Equus caballus CA3 (Carbonic anhydrase 3)

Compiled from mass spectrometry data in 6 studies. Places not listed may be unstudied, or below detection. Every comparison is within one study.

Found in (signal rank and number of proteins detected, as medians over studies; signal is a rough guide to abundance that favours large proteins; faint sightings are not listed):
gluteal muscle — rank 30 of 310 (1 study)
right atrium — rank 270 of 3900 (2 studies, 180 to 360)
left atrium — rank 530 of 3100 (3 studies, 260 to 550)
myofibroblasts — rank 800 of 3200 (1 study)
right ventricle — rank 1000 of 4600 (1 study)
left ventricle — rank 2100 of 3600 (2 studies, 1800 to 2500)

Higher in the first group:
atypical myopathy vs healthy control horses [serum of horses]: 58-fold (n=11)
atypical myopathy vs co-grazing horses [serum of horses]: 70-fold (n=23)